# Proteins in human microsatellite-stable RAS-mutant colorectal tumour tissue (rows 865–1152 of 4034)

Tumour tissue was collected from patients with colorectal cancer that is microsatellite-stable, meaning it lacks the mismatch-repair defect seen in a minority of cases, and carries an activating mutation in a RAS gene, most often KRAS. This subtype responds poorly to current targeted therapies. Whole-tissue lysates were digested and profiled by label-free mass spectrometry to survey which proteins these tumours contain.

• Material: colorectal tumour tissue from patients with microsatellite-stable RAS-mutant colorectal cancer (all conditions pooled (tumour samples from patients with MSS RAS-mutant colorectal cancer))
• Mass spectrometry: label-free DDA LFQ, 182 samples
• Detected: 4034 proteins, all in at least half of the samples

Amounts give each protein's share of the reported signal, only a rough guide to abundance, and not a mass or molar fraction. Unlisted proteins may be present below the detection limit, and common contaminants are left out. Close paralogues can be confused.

{"rank": 865, "symbol": "TBCA", "share (%)": 0.016, "seen_in": "182/182"}
{"rank": 866, "symbol": "HSP90AB2P", "share (%)": 0.016, "seen_in": "156/182"}
{"rank": 867, "symbol": "NAGK", "share (%)": 0.016, "seen_in": "182/182"}
{"rank": 868, "symbol": "CYB5B", "share (%)": 0.016, "seen_in": "180/182"}
{"rank": 869, "symbol": "MGST3", "share (%)": 0.016, "seen_in": "181/182"}
{"rank": 870, "symbol": "SNRNP70", "share (%)": 0.016, "seen_in": "181/182"}
{"rank": 871, "symbol": "AP1B1", "share (%)": 0.016, "seen_in": "182/182"}
{"rank": 872, "symbol": "CPT1A", "share (%)": 0.016, "seen_in": "181/182"}
{"rank": 873, "symbol": "CAPRIN1", "share (%)": 0.016, "seen_in": "182/182"}
{"rank": 874, "symbol": "SLC3A2", "share (%)": 0.016, "seen_in": "182/182"}
{"rank": 875, "symbol": "CYRIB", "share (%)": 0.016, "seen_in": "182/182"}
{"rank": 876, "symbol": "NUDT5", "share (%)": 0.016, "seen_in": "182/182"}
{"rank": 877, "symbol": "DCTN2", "share (%)": 0.016, "seen_in": "182/182"}
{"rank": 878, "symbol": "TXNL1", "share (%)": 0.016, "seen_in": "182/182"}
{"rank": 879, "symbol": "DLAT", "share (%)": 0.016, "seen_in": "182/182"}
{"rank": 880, "symbol": "PDLIM5", "share (%)": 0.016, "seen_in": "182/182"}
{"rank": 881, "symbol": "ITIH4", "share (%)": 0.016, "seen_in": "182/182"}
{"rank": 882, "symbol": "GALE", "share (%)": 0.016, "seen_in": "181/182"}
{"rank": 883, "symbol": "STT3B", "share (%)": 0.016, "seen_in": "182/182"}
{"rank": 884, "symbol": "IGHA2", "share (%)": 0.016, "seen_in": "178/182"}
{"rank": 885, "symbol": "PSMD12", "share (%)": 0.016, "seen_in": "182/182"}
{"rank": 886, "symbol": "MAPK1", "share (%)": 0.016, "seen_in": "182/182"}
{"rank": 887, "symbol": "RBM3", "share (%)": 0.015, "seen_in": "181/182"}
{"rank": 888, "symbol": "UBA6", "share (%)": 0.015, "seen_in": "182/182"}
{"rank": 889, "symbol": "PLG", "share (%)": 0.015, "seen_in": "182/182"}
{"rank": 890, "symbol": "MACROH2A1", "share (%)": 0.015, "seen_in": "182/182"}
{"rank": 891, "symbol": "SNX2", "share (%)": 0.015, "seen_in": "182/182"}
{"rank": 892, "symbol": "SNRPD3", "share (%)": 0.015, "seen_in": "181/182"}
{"rank": 893, "symbol": "SULT1A4/SULT1A3", "share (%)": 0.015, "seen_in": "181/182"}
{"rank": 894, "symbol": "A1BG", "share (%)": 0.015, "seen_in": "182/182"}
{"rank": 895, "symbol": "BUD31", "share (%)": 0.015, "seen_in": "174/182"}
{"rank": 896, "symbol": "FARSA", "share (%)": 0.015, "seen_in": "182/182"}
{"rank": 897, "symbol": "SLIRP", "share (%)": 0.015, "seen_in": "182/182"}
{"rank": 898, "symbol": "CTSS", "share (%)": 0.015, "seen_in": "182/182"}
{"rank": 899, "symbol": "TPP2", "share (%)": 0.015, "seen_in": "182/182"}
{"rank": 900, "symbol": "XPNPEP1", "share (%)": 0.015, "seen_in": "182/182"}
{"rank": 901, "symbol": "ACAT2", "share (%)": 0.015, "seen_in": "182/182"}
{"rank": 902, "symbol": "LUC7L2", "share (%)": 0.015, "seen_in": "182/182"}
{"rank": 903, "symbol": "NUDC", "share (%)": 0.015, "seen_in": "182/182"}
{"rank": 904, "symbol": "TRIM25", "share (%)": 0.015, "seen_in": "182/182"}
{"rank": 905, "symbol": "EIF3E", "share (%)": 0.015, "seen_in": "182/182"}
{"rank": 906, "symbol": "EHD4", "share (%)": 0.015, "seen_in": "182/182"}
{"rank": 907, "symbol": "GMPS", "share (%)": 0.015, "seen_in": "182/182"}
{"rank": 908, "symbol": "ERLIN2", "share (%)": 0.015, "seen_in": "182/182"}
{"rank": 909, "symbol": "CTSZ", "share (%)": 0.015, "seen_in": "182/182"}
{"rank": 910, "symbol": "ALYREF", "share (%)": 0.015, "seen_in": "182/182"}
{"rank": 911, "symbol": "LRP1", "share (%)": 0.015, "seen_in": "182/182"}
{"rank": 912, "symbol": "PUF60", "share (%)": 0.015, "seen_in": "182/182"}
{"rank": 913, "symbol": "CNPY2", "share (%)": 0.015, "seen_in": "182/182"}
{"rank": 914, "symbol": "RBP1", "share (%)": 0.015, "seen_in": "168/182"}
{"rank": 915, "symbol": "SERPINF1", "share (%)": 0.015, "seen_in": "181/182"}
{"rank": 916, "symbol": "ECI1", "share (%)": 0.015, "seen_in": "182/182"}
{"rank": 917, "symbol": "HNRNPH3", "share (%)": 0.015, "seen_in": "182/182"}
{"rank": 918, "symbol": "CAVIN1", "share (%)": 0.015, "seen_in": "181/182"}
{"rank": 919, "symbol": "COPE", "share (%)": 0.015, "seen_in": "182/182"}
{"rank": 920, "symbol": "HMGB3", "share (%)": 0.015, "seen_in": "182/182"}
{"rank": 921, "symbol": "AHSG", "share (%)": 0.015, "seen_in": "182/182"}
{"rank": 922, "symbol": "HNRNPDL", "share (%)": 0.015, "seen_in": "182/182"}
{"rank": 923, "symbol": "EIF3G", "share (%)": 0.015, "seen_in": "182/182"}
{"rank": 924, "symbol": "ITGA2", "share (%)": 0.015, "seen_in": "182/182"}
{"rank": 925, "symbol": "PSMD6", "share (%)": 0.014, "seen_in": "182/182"}
{"rank": 926, "symbol": "HIBCH", "share (%)": 0.014, "seen_in": "182/182"}
{"rank": 927, "symbol": "RTRAF", "share (%)": 0.014, "seen_in": "181/182"}
{"rank": 928, "symbol": "SRSF6", "share (%)": 0.014, "seen_in": "182/182"}
{"rank": 929, "symbol": "BUB3", "share (%)": 0.014, "seen_in": "182/182"}
{"rank": 930, "symbol": "PCCA", "share (%)": 0.014, "seen_in": "182/182"}
{"rank": 931, "symbol": "SLC33A1", "share (%)": 0.014, "seen_in": "171/182"}
{"rank": 932, "symbol": "MTPN", "share (%)": 0.014, "seen_in": "182/182"}
{"rank": 933, "symbol": "NOMO1/NOMO3", "share (%)": 0.014, "seen_in": "182/182"}
{"rank": 934, "symbol": "PDCD4", "share (%)": 0.014, "seen_in": "182/182"}
{"rank": 935, "symbol": "RPL26", "share (%)": 0.014, "seen_in": "181/182"}
{"rank": 936, "symbol": "TOMM40", "share (%)": 0.014, "seen_in": "182/182"}
{"rank": 937, "symbol": "DNPEP", "share (%)": 0.014, "seen_in": "182/182"}
{"rank": 938, "symbol": "TWF2", "share (%)": 0.014, "seen_in": "182/182"}
{"rank": 939, "symbol": "MTCH2", "share (%)": 0.014, "seen_in": "180/182"}
{"rank": 940, "symbol": "U2AF1/U2AF1L4", "share (%)": 0.014, "seen_in": "182/182"}
{"rank": 941, "symbol": "RAB10", "share (%)": 0.014, "seen_in": "182/182"}
{"rank": 942, "symbol": "PSMC4", "share (%)": 0.014, "seen_in": "182/182"}
{"rank": 943, "symbol": "BDH1", "share (%)": 0.014, "seen_in": "180/182"}
{"rank": 944, "symbol": "ACP1", "share (%)": 0.014, "seen_in": "182/182"}
{"rank": 945, "symbol": "SEC13", "share (%)": 0.014, "seen_in": "182/182"}
{"rank": 946, "symbol": "CD2AP", "share (%)": 0.014, "seen_in": "182/182"}
{"rank": 947, "symbol": "SEC22B", "share (%)": 0.014, "seen_in": "182/182"}
{"rank": 948, "symbol": "SEC23A", "share (%)": 0.014, "seen_in": "182/182"}
{"rank": 949, "symbol": "ATP1B3", "share (%)": 0.014, "seen_in": "182/182"}
{"rank": 950, "symbol": "MUC13", "share (%)": 0.014, "seen_in": "180/182"}
{"rank": 951, "symbol": "TMED9", "share (%)": 0.014, "seen_in": "182/182"}
{"rank": 952, "symbol": "HLA-DRB1", "share (%)": 0.014, "seen_in": "182/182"}
{"rank": 953, "symbol": "DDX46", "share (%)": 0.014, "seen_in": "182/182"}
{"rank": 954, "symbol": "MTAP", "share (%)": 0.014, "seen_in": "182/182"}
{"rank": 955, "symbol": "MYO6", "share (%)": 0.014, "seen_in": "182/182"}
{"rank": 956, "symbol": "GTF2I", "share (%)": 0.014, "seen_in": "182/182"}
{"rank": 957, "symbol": "EIF3D", "share (%)": 0.014, "seen_in": "181/182"}
{"rank": 958, "symbol": "ADSS2", "share (%)": 0.014, "seen_in": "182/182"}
{"rank": 959, "symbol": "PARVA", "share (%)": 0.014, "seen_in": "182/182"}
{"rank": 960, "symbol": "GLRX3", "share (%)": 0.013, "seen_in": "182/182"}
{"rank": 961, "symbol": "POFUT1", "share (%)": 0.013, "seen_in": "182/182"}
{"rank": 962, "symbol": "NDUFS3", "share (%)": 0.013, "seen_in": "181/182"}
{"rank": 963, "symbol": "PLOD2", "share (%)": 0.013, "seen_in": "182/182"}
{"rank": 964, "symbol": "GGCT", "share (%)": 0.013, "seen_in": "182/182"}
{"rank": 965, "symbol": "ACADS", "share (%)": 0.013, "seen_in": "180/182"}
{"rank": 966, "symbol": "ATP5PF", "share (%)": 0.013, "seen_in": "181/182"}
{"rank": 967, "symbol": "PRTN3", "share (%)": 0.013, "seen_in": "177/182"}
{"rank": 968, "symbol": "GRB2", "share (%)": 0.013, "seen_in": "182/182"}
{"rank": 969, "symbol": "DNAJB1", "share (%)": 0.013, "seen_in": "182/182"}
{"rank": 970, "symbol": "MAT2B", "share (%)": 0.013, "seen_in": "181/182"}
{"rank": 971, "symbol": "EPHX1", "share (%)": 0.013, "seen_in": "182/182"}
{"rank": 972, "symbol": "TXNRD1", "share (%)": 0.013, "seen_in": "182/182"}
{"rank": 973, "symbol": "NASP", "share (%)": 0.013, "seen_in": "182/182"}
{"rank": 974, "symbol": "TM9SF3", "share (%)": 0.013, "seen_in": "182/182"}
{"rank": 975, "symbol": "ABCE1", "share (%)": 0.013, "seen_in": "182/182"}
{"rank": 976, "symbol": "TXNDC17", "share (%)": 0.013, "seen_in": "182/182"}
{"rank": 977, "symbol": "LAMP1", "share (%)": 0.013, "seen_in": "181/182"}
{"rank": 978, "symbol": "APOA4", "share (%)": 0.013, "seen_in": "180/182"}
{"rank": 979, "symbol": "PSPC1", "share (%)": 0.013, "seen_in": "181/182"}
{"rank": 980, "symbol": "API5", "share (%)": 0.013, "seen_in": "182/182"}
{"rank": 981, "symbol": "AGR3", "share (%)": 0.013, "seen_in": "162/182"}
{"rank": 982, "symbol": "SEC24C", "share (%)": 0.013, "seen_in": "181/182"}
{"rank": 983, "symbol": "NDUFV1", "share (%)": 0.013, "seen_in": "182/182"}
{"rank": 984, "symbol": "TSN", "share (%)": 0.013, "seen_in": "182/182"}
{"rank": 985, "symbol": "LYPLA1", "share (%)": 0.013, "seen_in": "182/182"}
{"rank": 986, "symbol": "GNPDA1", "share (%)": 0.013, "seen_in": "182/182"}
{"rank": 987, "symbol": "COMT", "share (%)": 0.013, "seen_in": "181/182"}
{"rank": 988, "symbol": "COX6C", "share (%)": 0.013, "seen_in": "182/182"}
{"rank": 989, "symbol": "PDCD6", "share (%)": 0.013, "seen_in": "182/182"}
{"rank": 990, "symbol": "NSUN2", "share (%)": 0.013, "seen_in": "182/182"}
{"rank": 991, "symbol": "SRPK1", "share (%)": 0.013, "seen_in": "167/182"}
{"rank": 992, "symbol": "SUPT5H", "share (%)": 0.013, "seen_in": "182/182"}
{"rank": 993, "symbol": "ACOT9", "share (%)": 0.013, "seen_in": "181/182"}
{"rank": 994, "symbol": "GLS", "share (%)": 0.013, "seen_in": "182/182"}
{"rank": 995, "symbol": "ACSL3", "share (%)": 0.013, "seen_in": "182/182"}
{"rank": 996, "symbol": "JUP", "share (%)": 0.013, "seen_in": "182/182"}
{"rank": 997, "symbol": "ATAD3A", "share (%)": 0.013, "seen_in": "181/182"}
{"rank": 998, "symbol": "EIF3F", "share (%)": 0.013, "seen_in": "182/182"}
{"rank": 999, "symbol": "CAD", "share (%)": 0.013, "seen_in": "182/182"}
{"rank": 1000, "symbol": "SNRPD1", "share (%)": 0.013, "seen_in": "179/182"}
{"rank": 1001, "symbol": "DCTN1", "share (%)": 0.013, "seen_in": "182/182"}
{"rank": 1002, "symbol": "EFEMP1", "share (%)": 0.013, "seen_in": "180/182"}
{"rank": 1003, "symbol": "FBL", "share (%)": 0.013, "seen_in": "180/182"}
{"rank": 1004, "symbol": "RPS23", "share (%)": 0.013, "seen_in": "182/182"}
{"rank": 1005, "symbol": "EIF3M", "share (%)": 0.013, "seen_in": "182/182"}
{"rank": 1006, "symbol": "VTN", "share (%)": 0.012, "seen_in": "181/182"}
{"rank": 1007, "symbol": "TMX1", "share (%)": 0.012, "seen_in": "182/182"}
{"rank": 1008, "symbol": "HRG", "share (%)": 0.012, "seen_in": "182/182"}
{"rank": 1009, "symbol": "RPS6KA3", "share (%)": 0.012, "seen_in": "181/182"}
{"rank": 1010, "symbol": "KCTD12", "share (%)": 0.012, "seen_in": "181/182"}
{"rank": 1011, "symbol": "PARP4", "share (%)": 0.012, "seen_in": "182/182"}
{"rank": 1012, "symbol": "TAP1", "share (%)": 0.012, "seen_in": "182/182"}
{"rank": 1013, "symbol": "CD44", "share (%)": 0.012, "seen_in": "182/182"}
{"rank": 1014, "symbol": "C4BPA", "share (%)": 0.012, "seen_in": "180/182"}
{"rank": 1015, "symbol": "LIMA1", "share (%)": 0.012, "seen_in": "182/182"}
{"rank": 1016, "symbol": "DDX6", "share (%)": 0.012, "seen_in": "182/182"}
{"rank": 1017, "symbol": "PSMD5", "share (%)": 0.012, "seen_in": "180/182"}
{"rank": 1018, "symbol": "PLOD3", "share (%)": 0.012, "seen_in": "182/182"}
{"rank": 1019, "symbol": "EBP", "share (%)": 0.012, "seen_in": "181/182"}
{"rank": 1020, "symbol": "TUBB6", "share (%)": 0.012, "seen_in": "182/182"}
{"rank": 1021, "symbol": "PMM2", "share (%)": 0.012, "seen_in": "182/182"}
{"rank": 1022, "symbol": "RECQL", "share (%)": 0.012, "seen_in": "182/182"}
{"rank": 1023, "symbol": "TNPO1", "share (%)": 0.012, "seen_in": "182/182"}
{"rank": 1024, "symbol": "SPR", "share (%)": 0.012, "seen_in": "182/182"}
{"rank": 1025, "symbol": "PSMD7", "share (%)": 0.012, "seen_in": "182/182"}
{"rank": 1026, "symbol": "HEXA", "share (%)": 0.012, "seen_in": "182/182"}
{"rank": 1027, "symbol": "SLC25A1", "share (%)": 0.012, "seen_in": "182/182"}
{"rank": 1028, "symbol": "IGHG4", "share (%)": 0.012, "seen_in": "181/182"}
{"rank": 1029, "symbol": "AZGP1", "share (%)": 0.012, "seen_in": "182/182"}
{"rank": 1030, "symbol": "BAX", "share (%)": 0.012, "seen_in": "182/182"}
{"rank": 1031, "symbol": "SRP72", "share (%)": 0.012, "seen_in": "182/182"}
{"rank": 1032, "symbol": "MCTS1", "share (%)": 0.012, "seen_in": "182/182"}
{"rank": 1033, "symbol": "PDXK", "share (%)": 0.012, "seen_in": "181/182"}
{"rank": 1034, "symbol": "HDAC1", "share (%)": 0.012, "seen_in": "182/182"}
{"rank": 1035, "symbol": "C9", "share (%)": 0.012, "seen_in": "181/182"}
{"rank": 1036, "symbol": "SRSF7", "share (%)": 0.012, "seen_in": "182/182"}
{"rank": 1037, "symbol": "SAE1", "share (%)": 0.012, "seen_in": "182/182"}
{"rank": 1038, "symbol": "DYNC1LI2", "share (%)": 0.012, "seen_in": "182/182"}
{"rank": 1039, "symbol": "LAMC1", "share (%)": 0.012, "seen_in": "180/182"}
{"rank": 1040, "symbol": "PSMC1", "share (%)": 0.012, "seen_in": "182/182"}
{"rank": 1041, "symbol": "EWSR1", "share (%)": 0.012, "seen_in": "182/182"}
{"rank": 1042, "symbol": "EIF5B", "share (%)": 0.012, "seen_in": "182/182"}
{"rank": 1043, "symbol": "GNB2", "share (%)": 0.012, "seen_in": "181/182"}
{"rank": 1044, "symbol": "VPS26A", "share (%)": 0.012, "seen_in": "182/182"}
{"rank": 1045, "symbol": "ACADM", "share (%)": 0.012, "seen_in": "182/182"}
{"rank": 1046, "symbol": "NDUFA9", "share (%)": 0.012, "seen_in": "177/182"}
{"rank": 1047, "symbol": "IQGAP2", "share (%)": 0.012, "seen_in": "181/182"}
{"rank": 1048, "symbol": "UMPS", "share (%)": 0.012, "seen_in": "182/182"}
{"rank": 1049, "symbol": "IPO7", "share (%)": 0.012, "seen_in": "181/182"}
{"rank": 1050, "symbol": "H1-0", "share (%)": 0.012, "seen_in": "181/182"}
{"rank": 1051, "symbol": "NOP58", "share (%)": 0.012, "seen_in": "181/182"}
{"rank": 1052, "symbol": "IDE", "share (%)": 0.012, "seen_in": "181/182"}
{"rank": 1053, "symbol": "FKBP2", "share (%)": 0.012, "seen_in": "182/182"}
{"rank": 1054, "symbol": "IRAG2", "share (%)": 0.012, "seen_in": "160/182"}
{"rank": 1055, "symbol": "CBX3", "share (%)": 0.012, "seen_in": "182/182"}
{"rank": 1056, "symbol": "DDAH2", "share (%)": 0.012, "seen_in": "182/182"}
{"rank": 1057, "symbol": "MTDH", "share (%)": 0.012, "seen_in": "182/182"}
{"rank": 1058, "symbol": "HSDL2", "share (%)": 0.012, "seen_in": "182/182"}
{"rank": 1059, "symbol": "PITPNB", "share (%)": 0.012, "seen_in": "182/182"}
{"rank": 1060, "symbol": "LRRC47", "share (%)": 0.012, "seen_in": "182/182"}
{"rank": 1061, "symbol": "ETF1", "share (%)": 0.012, "seen_in": "182/182"}
{"rank": 1062, "symbol": "REEP5", "share (%)": 0.012, "seen_in": "182/182"}
{"rank": 1063, "symbol": "ALDH6A1", "share (%)": 0.012, "seen_in": "180/182"}
{"rank": 1064, "symbol": "PAFAH1B1", "share (%)": 0.012, "seen_in": "182/182"}
{"rank": 1065, "symbol": "TARDBP", "share (%)": 0.012, "seen_in": "182/182"}
{"rank": 1066, "symbol": "CLU", "share (%)": 0.012, "seen_in": "182/182"}
{"rank": 1067, "symbol": "SEC61A1/SEC61A2", "share (%)": 0.012, "seen_in": "182/182"}
{"rank": 1068, "symbol": "DAZAP1", "share (%)": 0.012, "seen_in": "181/182"}
{"rank": 1069, "symbol": "BTF3", "share (%)": 0.012, "seen_in": "181/182"}
{"rank": 1070, "symbol": "SF3A3", "share (%)": 0.012, "seen_in": "181/182"}
{"rank": 1071, "symbol": "EIF3H", "share (%)": 0.011, "seen_in": "182/182"}
{"rank": 1072, "symbol": "PMPCA", "share (%)": 0.011, "seen_in": "182/182"}
{"rank": 1073, "symbol": "MARCKS", "share (%)": 0.011, "seen_in": "182/182"}
{"rank": 1074, "symbol": "BPNT1", "share (%)": 0.011, "seen_in": "182/182"}
{"rank": 1075, "symbol": "SFXN3", "share (%)": 0.011, "seen_in": "182/182"}
{"rank": 1076, "symbol": "MYDGF", "share (%)": 0.011, "seen_in": "181/182"}
{"rank": 1077, "symbol": "TWF1", "share (%)": 0.011, "seen_in": "182/182"}
{"rank": 1078, "symbol": "MTA2", "share (%)": 0.011, "seen_in": "182/182"}
{"rank": 1079, "symbol": "DIAPH1", "share (%)": 0.011, "seen_in": "182/182"}
{"rank": 1080, "symbol": "GBP1", "share (%)": 0.011, "seen_in": "181/182"}
{"rank": 1081, "symbol": "ALDH3A2", "share (%)": 0.011, "seen_in": "182/182"}
{"rank": 1082, "symbol": "RPL35A", "share (%)": 0.011, "seen_in": "182/182"}
{"rank": 1083, "symbol": "PCYOX1", "share (%)": 0.011, "seen_in": "182/182"}
{"rank": 1084, "symbol": "ORM2", "share (%)": 0.011, "seen_in": "181/182"}
{"rank": 1085, "symbol": "MRPL12", "share (%)": 0.011, "seen_in": "181/182"}
{"rank": 1086, "symbol": "CAV1", "share (%)": 0.011, "seen_in": "181/182"}
{"rank": 1087, "symbol": "BSG", "share (%)": 0.011, "seen_in": "181/182"}
{"rank": 1088, "symbol": "TIMM44", "share (%)": 0.011, "seen_in": "182/182"}
{"rank": 1089, "symbol": "SFXN1", "share (%)": 0.011, "seen_in": "182/182"}
{"rank": 1090, "symbol": "ADAR", "share (%)": 0.011, "seen_in": "182/182"}
{"rank": 1091, "symbol": "ARFIP1", "share (%)": 0.011, "seen_in": "182/182"}
{"rank": 1092, "symbol": "UFL1", "share (%)": 0.011, "seen_in": "182/182"}
{"rank": 1093, "symbol": "ATP5ME", "share (%)": 0.011, "seen_in": "182/182"}
{"rank": 1094, "symbol": "SULT1B1", "share (%)": 0.011, "seen_in": "178/182"}
{"rank": 1095, "symbol": "GLB1", "share (%)": 0.011, "seen_in": "182/182"}
{"rank": 1096, "symbol": "RPL13A", "share (%)": 0.011, "seen_in": "181/182"}
{"rank": 1097, "symbol": "SRRT", "share (%)": 0.011, "seen_in": "182/182"}
{"rank": 1098, "symbol": "OCIAD2", "share (%)": 0.011, "seen_in": "182/182"}
{"rank": 1099, "symbol": "GOLGA2", "share (%)": 0.011, "seen_in": "177/182"}
{"rank": 1100, "symbol": "NDUFB9", "share (%)": 0.011, "seen_in": "182/182"}
{"rank": 1101, "symbol": "STAT3", "share (%)": 0.011, "seen_in": "182/182"}
{"rank": 1102, "symbol": "SUPT16H", "share (%)": 0.011, "seen_in": "181/182"}
{"rank": 1103, "symbol": "UQCRFS1/UQCRFS1P1", "share (%)": 0.011, "seen_in": "182/182"}
{"rank": 1104, "symbol": "APCS", "share (%)": 0.011, "seen_in": "181/182"}
{"rank": 1105, "symbol": "GAA", "share (%)": 0.011, "seen_in": "181/182"}
{"rank": 1106, "symbol": "MOGS", "share (%)": 0.011, "seen_in": "182/182"}
{"rank": 1107, "symbol": "NDUFA8", "share (%)": 0.011, "seen_in": "182/182"}
{"rank": 1108, "symbol": "UBQLN1", "share (%)": 0.011, "seen_in": "180/182"}
{"rank": 1109, "symbol": "SNRPA1", "share (%)": 0.011, "seen_in": "182/182"}
{"rank": 1110, "symbol": "ERH", "share (%)": 0.011, "seen_in": "182/182"}
{"rank": 1111, "symbol": "L1TD1", "share (%)": 0.011, "seen_in": "181/182"}
{"rank": 1112, "symbol": "GALM", "share (%)": 0.011, "seen_in": "182/182"}
{"rank": 1113, "symbol": "OAT", "share (%)": 0.011, "seen_in": "179/182"}
{"rank": 1114, "symbol": "AKR7A3", "share (%)": 0.011, "seen_in": "179/182"}
{"rank": 1115, "symbol": "HLA-B", "share (%)": 0.011, "seen_in": "181/182"}
{"rank": 1116, "symbol": "AZU1", "share (%)": 0.011, "seen_in": "178/182"}
{"rank": 1117, "symbol": "FKBP10", "share (%)": 0.011, "seen_in": "181/182"}
{"rank": 1118, "symbol": "RHOG", "share (%)": 0.011, "seen_in": "182/182"}
{"rank": 1119, "symbol": "ELOB", "share (%)": 0.011, "seen_in": "182/182"}
{"rank": 1120, "symbol": "HEBP2", "share (%)": 0.011, "seen_in": "181/182"}
{"rank": 1121, "symbol": "RSU1", "share (%)": 0.011, "seen_in": "182/182"}
{"rank": 1122, "symbol": "LRBA", "share (%)": 0.011, "seen_in": "182/182"}
{"rank": 1123, "symbol": "PEPD", "share (%)": 0.011, "seen_in": "181/182"}
{"rank": 1124, "symbol": "CSNK2A1/CSNK2A3", "share (%)": 0.011, "seen_in": "182/182"}
{"rank": 1125, "symbol": "NIPSNAP2", "share (%)": 0.011, "seen_in": "181/182"}
{"rank": 1126, "symbol": "EIF1", "share (%)": 0.011, "seen_in": "182/182"}
{"rank": 1127, "symbol": "TECR", "share (%)": 0.011, "seen_in": "181/182"}
{"rank": 1128, "symbol": "RANBP2", "share (%)": 0.011, "seen_in": "180/182"}
{"rank": 1129, "symbol": "CMAS", "share (%)": 0.011, "seen_in": "181/182"}
{"rank": 1130, "symbol": "VAPB", "share (%)": 0.011, "seen_in": "182/182"}
{"rank": 1131, "symbol": "PCCB", "share (%)": 0.011, "seen_in": "180/182"}
{"rank": 1132, "symbol": "SBDS", "share (%)": 0.011, "seen_in": "182/182"}
{"rank": 1133, "symbol": "EIF4A2", "share (%)": 0.011, "seen_in": "182/182"}
{"rank": 1134, "symbol": "ADH1B", "share (%)": 0.011, "seen_in": "178/182"}
{"rank": 1135, "symbol": "PACSIN2", "share (%)": 0.011, "seen_in": "181/182"}
{"rank": 1136, "symbol": "TSPAN8", "share (%)": 0.011, "seen_in": "176/182"}
{"rank": 1137, "symbol": "SPCS2", "share (%)": 0.011, "seen_in": "182/182"}
{"rank": 1138, "symbol": "RAB1B", "share (%)": 0.011, "seen_in": "182/182"}
{"rank": 1139, "symbol": "PKP3", "share (%)": 0.011, "seen_in": "180/182"}
{"rank": 1140, "symbol": "NDUFS2", "share (%)": 0.011, "seen_in": "179/182"}
{"rank": 1141, "symbol": "HDHD3", "share (%)": 0.011, "seen_in": "182/182"}
{"rank": 1142, "symbol": "TUBB8", "share (%)": 0.011, "seen_in": "151/182"}
{"rank": 1143, "symbol": "EIF4G2", "share (%)": 0.011, "seen_in": "182/182"}
{"rank": 1144, "symbol": "SCARB2", "share (%)": 0.01, "seen_in": "182/182"}
{"rank": 1145, "symbol": "CYB5A", "share (%)": 0.01, "seen_in": "181/182"}
{"rank": 1146, "symbol": "EIF2A", "share (%)": 0.01, "seen_in": "182/182"}
{"rank": 1147, "symbol": "SNRPA", "share (%)": 0.01, "seen_in": "182/182"}
{"rank": 1148, "symbol": "FLNC", "share (%)": 0.01, "seen_in": "182/182"}
{"rank": 1149, "symbol": "EML2", "share (%)": 0.01, "seen_in": "182/182"}
{"rank": 1150, "symbol": "HDHD5", "share (%)": 0.01, "seen_in": "180/182"}
{"rank": 1151, "symbol": "DNM1L", "share (%)": 0.01, "seen_in": "182/182"}
{"rank": 1152, "symbol": "CARS1", "share (%)": 0.01, "seen_in": "182/182"}